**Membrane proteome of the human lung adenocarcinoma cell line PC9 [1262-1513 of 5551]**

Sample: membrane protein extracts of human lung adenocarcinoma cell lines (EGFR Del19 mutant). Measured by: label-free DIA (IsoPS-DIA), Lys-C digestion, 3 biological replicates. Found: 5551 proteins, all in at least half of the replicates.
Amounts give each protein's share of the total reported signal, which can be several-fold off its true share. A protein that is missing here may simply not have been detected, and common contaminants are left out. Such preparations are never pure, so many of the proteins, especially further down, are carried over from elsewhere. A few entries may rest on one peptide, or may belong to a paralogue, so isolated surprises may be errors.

| rank | gene name | amount (ppm) | annotated in |
| --- | --- | --- | --- |
| 1262 | MRPL12 | 98 | mitochondrion |
| 1263 | ATP11C | 98 | cell membrane and endoplasmic reticulum |
| 1264 | TMEM126B | 97 | mitochondrion |
| 1265 | UCHL1 | 97 | cytoplasm and endoplasmic reticulum |
| 1266 | FAM210A | 97 | membrane and mitochondrion |
| 1267 | YWHAE | 97 | nucleus and cytoplasm |
| 1268 | MAP4K4 | 97 | cytoplasm |
| 1269 | KARS1 | 97 | cytoplasm and cytosol |
| 1270 | MT-CYB | 97 | mitochondrion |
| 1271 | GNA12 | 97 | cell membrane and lateral cell membrane |
| 1272 | ALPP | 97 | cell membrane |
| 1273 | PRPF40A | 97 | nucleus |
| 1274 | AURKAIP1 | 96 | mitochondrion and nucleus |
| 1275 | PRKAR1A | 96 | cell membrane |
| 1276 | QPCTL | 96 | Golgi |
| 1277 | PTBP1 | 95 | nucleus |
| 1278 | SLC30A6 | 95 | Golgi |
| 1279 | NINJ1 | 95 | cell membrane and synaptic cell membrane |
| 1280 | PROM2 | 95 | apical cell membrane and basolateral cell membrane |
| 1281 | TMEM126A | 94 | mitochondrion |
| 1282 | ALDH3A1 | 94 | cytoplasm |
| 1283 | ADCY10 | 94 | cell membrane and cytoplasm |
| 1284 | PLD1 | 94 | cytoplasm and perinuclear region |
| 1285 | DCAKD | 94 |  |
| 1286 | BCAP29 | 94 | endoplasmic reticulum |
| 1287 | ARMCX3 | 94 | mitochondrion and cytoplasm |
| 1288 | PACSIN3 | 94 | cytoplasm and cell membrane |
| 1289 | PGAP2 | 94 | Golgi |
| 1290 | SUPT16H | 93 | nucleus and chromosome |
| 1291 | NDUFB4 | 93 | mitochondrion |
| 1292 | IDH3A | 93 | mitochondrion |
| 1293 | ERBB3 | 93 | cell membrane and secreted |
| 1294 | M6PR | 93 | lysosome |
| 1295 | SLC35E1 | 93 | membrane |
| 1296 | NAP1L1 | 93 | nucleus and melanosome |
| 1297 | MRPS15 | 93 | mitochondrion |
| 1298 | SSBP1 | 93 | mitochondrion |
| 1299 | PTPRF | 93 | membrane |
| 1300 | SNRNP70 | 93 | nucleus and nucleoplasm |
| 1301 | SLC39A7 | 93 | endoplasmic reticulum and Golgi |
| 1302 | SNRPD1 | 92 | cytoplasm and cytosol |
| 1303 | STXBP2 | 92 |  |
| 1304 | LAMTOR2 | 92 | late endosome membrane and lysosome |
| 1305 | MARCHF6 | 92 | endoplasmic reticulum |
| 1306 | TMUB2 | 92 | membrane |
| 1307 | NSUN2 | 92 | nucleus and nucleolus |
| 1308 | MICOS13 | 92 | mitochondrion |
| 1309 | HNRNPUL1 | 92 | nucleus |
| 1310 | SFXN4 | 91 | mitochondrion |
| 1311 | MRPL22 | 91 | mitochondrion |
| 1312 | SCAP | 91 | endoplasmic reticulum and Golgi |
| 1313 | ST7 | 91 | membrane |
| 1314 | MRPL50 | 91 | mitochondrion |
| 1315 | FKBP10 | 91 | endoplasmic reticulum |
| 1316 | ECH1 | 91 | mitochondrion and peroxisome |
| 1317 | APOOL | 91 | mitochondrion |
| 1318 | RAI14 | 91 | cytoplasm and cytoskeleton |
| 1319 | USP24 | 91 |  |
| 1320 | PLXNA2 | 91 | cell membrane |
| 1321 | ENDOD1 | 91 | secreted |
| 1322 | TMEM131 | 91 | membrane |
| 1323 | MRPL10 | 91 | mitochondrion |
| 1324 | MCM5 | 91 | nucleus and chromosome |
| 1325 | SNTB2 | 91 | membrane and cytoplasmic vesicle |
| 1326 | PALM3 | 90 | cytoplasm and cell membrane |
| 1327 | CTAGE9 | 90 | membrane |
| 1328 | DARS1 | 90 | cytoplasm and cytosol |
| 1329 | KYNU | 90 | cytoplasm and cytosol |
| 1330 | SLC9A8 | 90 | Golgi and endosome |
| 1331 | ADCY3 | 90 | cell membrane and cytoplasm |
| 1332 | EIF4G2 | 90 |  |
| 1333 | HUWE1 | 90 | cytoplasm and nucleus |
| 1334 | SNX12 | 90 | membrane |
| 1335 | PTDSS1 | 89 | endoplasmic reticulum |
| 1336 | MRPL41 | 89 | mitochondrion |
| 1337 | UBAC2 | 89 | endoplasmic reticulum |
| 1338 | ABCF1 | 89 | cytoplasm and nucleus |
| 1339 | ALG12 | 89 | endoplasmic reticulum |
| 1340 | SPECC1 | 89 | nucleus and membrane |
| 1341 | TIMM50 | 89 | mitochondrion and nucleus |
| 1342 | DEK | 89 | nucleus |
| 1343 | SLIRP | 89 | mitochondrion and nucleus |
| 1344 | TMEM184A | 89 | cell membrane and cytoplasm |
| 1345 | SMARCA5 | 89 | nucleus and chromosome |
| 1346 | TMEM33 | 89 | endoplasmic reticulum and melanosome |
| 1347 | KPNA2 | 89 | cytoplasm and nucleus |
| 1348 | TMEM63B | 88 | cell membrane and endoplasmic reticulum |
| 1349 | FTH1 | 88 | cytoplasm and lysosome |
| 1350 | CD274 | 88 | cell membrane and early endosome membrane |
| 1351 | PLGRKT | 88 | cell membrane |
| 1352 | CTDSP1 | 88 | nucleus |
| 1353 | TST | 88 | mitochondrion |
| 1354 | APLP2 | 88 | cell membrane and nucleus |
| 1355 | TBRG4 | 88 | mitochondrion |
| 1356 | ADAM15 | 87 | endomembrane system and cell junction |
| 1357 | TGFBR2 | 87 | cell membrane and membrane raft |
| 1358 | RGS19 | 87 | membrane |
| 1359 | DAD1 | 87 | endoplasmic reticulum |
| 1360 | MCM2 | 87 | nucleus and chromosome |
| 1361 | TEX261 | 87 | membrane |
| 1362 | COTL1 | 87 | cytoplasm and cytoskeleton |
| 1363 | TXNDC11 | 87 | endoplasmic reticulum |
| 1364 | SDF4 | 86 | Golgi and cytoplasm |
| 1365 | HSP90AA2P | 86 | cytoplasm |
| 1366 | TMEM181 | 86 | membrane |
| 1367 | TRPA1 | 86 | cell membrane |
| 1368 | DNAJC15 | 86 | mitochondrion |
| 1369 | TMEM141 | 86 | membrane |
| 1370 | RAB33B | 86 | Golgi and preautophagosomal structure membrane |
| 1371 | CYCS | 85 | mitochondrion |
| 1372 | SEL1L3 | 85 | membrane |
| 1373 | RHOT1 | 85 | mitochondrion |
| 1374 | AP2A1 | 85 | cell membrane and membrane |
| 1375 | PIGT | 85 | endoplasmic reticulum |
| 1376 | SLC20A2 | 85 | cell membrane and apical cell membrane |
| 1377 | SLC39A3 | 85 | cell membrane and apical cell membrane |
| 1378 | CCNYL1 | 85 | cell membrane |
| 1379 | CTTN | 85 | cytoplasm and cytoskeleton |
| 1380 | SNX3 | 84 | early endosome and cytoplasmic vesicle |
| 1381 | TTMP | 84 | endoplasmic reticulum and cell membrane |
| 1382 | AUP1 | 84 | endoplasmic reticulum and lipid droplet |
| 1383 | ACAA1 | 84 | peroxisome |
| 1384 | CAT | 84 | peroxisome |
| 1385 | AP1B1 | 84 | Golgi and cytoplasmic vesicle |
| 1386 | SFPQ | 84 | nucleus and cytoplasm |
| 1387 | HEXB | 84 | lysosome and cytoplasmic vesicle |
| 1388 | USE1 | 84 | endoplasmic reticulum |
| 1389 | BNIP3 | 84 | mitochondrion |
| 1390 | CUL4B | 84 | cytoplasm and nucleus |
| 1391 | RAB20 | 84 | Golgi and cytoplasmic vesicle |
| 1392 | SELENOT | 84 | endoplasmic reticulum |
| 1393 | TMEM39B | 84 | endoplasmic reticulum |
| 1394 | MGST3 | 83 | mitochondrion |
| 1395 | TAX1BP1 | 83 | cytoplasm and mitochondrion |
| 1396 | HADH | 83 | mitochondrion |
| 1397 | FRK | 83 | cytoplasm and nucleus |
| 1398 | ALG10 | 83 | endoplasmic reticulum |
| 1399 | KPNA4 | 83 | cytoplasm and nucleus |
| 1400 | HMGA1 | 83 | nucleus and chromosome |
| 1401 | DSE | 83 | endoplasmic reticulum and Golgi |
| 1402 | DDX24 | 83 | cytoplasm and nucleus |
| 1403 | SF3A1 | 82 | nucleus |
| 1404 | CDC42EP1 | 82 | endomembrane system and cytoplasm |
| 1405 | LSS | 82 | endoplasmic reticulum |
| 1406 | NEDD4L | 82 | cytoplasm and Golgi |
| 1407 | ODR4 | 82 | membrane |
| 1408 | RARS2 | 82 | mitochondrion |
| 1409 | FAR2 | 82 | peroxisome |
| 1410 | ARL5A | 82 |  |
| 1411 | GALNT6 | 82 | Golgi |
| 1412 | TYW1 | 82 |  |
| 1413 | COPG1 | 81 | cytoplasm and Golgi |
| 1414 | MMUT | 81 | mitochondrion and cytoplasm |
| 1415 | FLII | 81 | nucleus and cytoplasm |
| 1416 | GRPEL1 | 81 | mitochondrion |
| 1417 | DDX1 | 81 | nucleus and cytoplasm |
| 1418 | MMP15 | 81 | membrane |
| 1419 | MT-ND5 | 81 | mitochondrion |
| 1420 | C17orf107 | 81 |  |
| 1421 | STX17 | 81 | endoplasmic reticulum and smooth endoplasmic reticulum membrane |
| 1422 | SLC15A4 | 80 | lysosome and endosome membrane |
| 1423 | RER1 | 80 | Golgi |
| 1424 | AP1G1 | 80 | Golgi and cytoplasmic vesicle |
| 1425 | GPC1 | 80 | cell membrane and endosome |
| 1426 | PLS3 | 80 | cytoplasm |
| 1427 | NHS | 80 | apical cell membrane and cell projection |
| 1428 | ICAM1 | 80 | membrane |
| 1429 | LIMA1 | 80 | cytoplasm and cell junction |
| 1430 | EXOC3 | 80 | cytoplasm and perinuclear region |
| 1431 | SCP2 | 80 | peroxisome and cytoplasm |
| 1432 | TOMM7 | 79 | mitochondrion |
| 1433 | TMEM115 | 79 | Golgi |
| 1434 | OPA3 | 79 | mitochondrion |
| 1435 | G6PD | 79 | cytoplasm and cytosol |
| 1436 | SERINC1 | 79 | endoplasmic reticulum |
| 1437 | DST | 79 | cytoplasm and cytoskeleton |
| 1438 | ETFDH | 79 | mitochondrion |
| 1439 | HPCAL1 | 79 | membrane |
| 1440 | ATP11B | 79 | recycling endosome membrane and early endosome |
| 1441 | RABL3 | 79 |  |
| 1442 | STIP1 | 79 | cytoplasm and nucleus |
| 1443 | SLC4A4 | 79 | basolateral cell membrane and cell membrane |
| 1444 | B3GNT3 | 79 | Golgi |
| 1445 | MTA2 | 79 | nucleus |
| 1446 | OCIAD1 | 79 | endosome |
| 1447 | U2SURP | 79 | nucleus |
| 1448 | VTA1 | 78 | cytoplasm and endosome membrane |
| 1449 | AP3D1 | 78 | cytoplasm and Golgi |
| 1450 | ALDH2 | 78 | mitochondrion |
| 1451 | TNFRSF10B | 78 | membrane |
| 1452 | DNAJA3 | 78 | mitochondrion and cytoplasm |
| 1453 | UBE4A | 78 | cytoplasm |
| 1454 | CSNK1G3 | 78 | cytoplasm |
| 1455 | MYO10 | 78 | cytoplasm and cytosol |
| 1456 | GOLGA8IP/GOLGA6C/GOLGA6B/… | 78 | Golgi |
| 1457 | NF1 | 77 | nucleus and nucleolus |
| 1458 | MCCC1 | 77 | mitochondrion |
| 1459 | AXL | 77 | cell membrane |
| 1460 | KRTCAP2 | 77 | endoplasmic reticulum |
| 1461 | GNAS | 77 | cell membrane |
| 1462 | ADAM17 | 77 | cell membrane |
| 1463 | S100A11 | 77 | cytoplasm and nucleus |
| 1464 | EPHX4 | 77 | membrane |
| 1465 | SCFD1 | 77 | cytoplasm and endoplasmic reticulum |
| 1466 | TARDBP | 77 | nucleus and cytoplasm |
| 1467 | SOD2 | 77 | mitochondrion |
| 1468 | MBOAT1 | 76 | endoplasmic reticulum |
| 1469 | ABI2 | 76 | cytoplasm and nucleus |
| 1470 | TAOK1 | 76 | cytoplasm |
| 1471 | CPM | 76 | cell membrane |
| 1472 | RECQL | 76 | nucleus |
| 1473 | TMEM222 | 76 | membrane and cell projection |
| 1474 | MPZL2 | 76 | membrane |
| 1475 | SYNCRIP | 75 | cytoplasm and microsome |
| 1476 | ST3GAL4 | 75 | Golgi and secreted |
| 1477 | DDX6 | 75 | cytoplasm and p-body |
| 1478 | MTOR | 75 | lysosome and endoplasmic reticulum |
| 1479 | NDUFA11 | 75 | mitochondrion |
| 1480 | ARL5B | 75 |  |
| 1481 | SRSF3 | 75 | nucleus and cytoplasm |
| 1482 | NUMA1 | 75 | nucleus and nucleoplasm |
| 1483 | SQLE | 75 | microsome membrane and endoplasmic reticulum |
| 1484 | THOC1 | 74 | nucleus and nucleoplasm |
| 1485 | RAB3GAP2 | 74 | cytoplasm and endoplasmic reticulum |
| 1486 | CUX1 | 74 | Golgi |
| 1487 | ITGA5 | 74 | cell membrane and cell junction |
| 1488 | SLC9A4/SLC9A2 | 74 | basolateral cell membrane and apical cell membrane |
| 1489 | RNF149 | 74 | membrane |
| 1490 | ACOT7 | 74 | cytoplasm and cytosol |
| 1491 | YWHAB | 74 | cytoplasm and melanosome |
| 1492 | VCL | 74 | cell membrane and cell junction |
| 1493 | ARFRP1 | 74 | Golgi |
| 1494 | UGCG | 74 | Golgi |
| 1495 | CPT2 | 74 | mitochondrion |
| 1496 | SLC25A20 | 73 | mitochondrion |
| 1497 | GPI | 73 | cytoplasm and secreted |
| 1498 | ADGRF1 | 73 | cell membrane and secreted |
| 1499 | SDHA | 73 | mitochondrion |
| 1500 | DNAJA2 | 73 | membrane |
| 1501 | AFDN | 73 | cell junction and adherens junction |
| 1502 | TMEM19 | 73 | membrane |
| 1503 | MARCHF5 | 73 | mitochondrion and endoplasmic reticulum |
| 1504 | RTCB | 73 | nucleus and cytoplasm |
| 1505 | AHSA1 | 72 | cytoplasm and cytosol |
| 1506 | MRPS35 | 72 | mitochondrion |
| 1507 | KEAP1 | 72 | cytoplasm and nucleus |
| 1508 | FLNC | 72 | cytoplasm and membrane |
| 1509 | NDUFB8 | 72 | mitochondrion |
| 1510 | TMEM258 | 72 | membrane and endoplasmic reticulum |
| 1511 | SNX14 | 72 | lysosome and late endosome membrane |
| 1512 | PYGB | 72 |  |
| 1513 | SYTL4 | 72 | membrane and cell membrane |